Title: Bacteroides thetaiotaomicron BT_3810 (Putative endothelin-converting enzyme)

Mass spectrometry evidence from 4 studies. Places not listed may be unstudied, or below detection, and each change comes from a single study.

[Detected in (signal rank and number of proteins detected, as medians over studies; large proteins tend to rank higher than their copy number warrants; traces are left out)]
  cultured cells: #480 of 2000 (3 studies, 470 to 580)
  cultured cells (Bacteroides thetaiotaomicron with Agathobacter rectalis): #560 of 2000 (1 study)

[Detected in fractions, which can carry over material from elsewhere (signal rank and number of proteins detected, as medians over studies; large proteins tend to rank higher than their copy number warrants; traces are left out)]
  cultured cells, membranes: #210 of 3200 (1 study)